Title: Sus scrofa MPHOSPH10 – U3 small nucleolar ribonucleoprotein protein MPP10

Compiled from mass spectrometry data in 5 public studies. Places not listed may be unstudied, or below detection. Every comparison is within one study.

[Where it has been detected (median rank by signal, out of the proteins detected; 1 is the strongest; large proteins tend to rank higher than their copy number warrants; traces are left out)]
- pancreas  rank 2600 of 6000 (1 study)
- granulosa cells  rank 2000 of 3100 (1 study)
- pancreatic ductal organoids  rank 3400 of 8300 (1 study)
- anterior pituitary cells  rank 3000 of 6400 (1 study)
- cecum  rank 2300 of 3500 (1 study)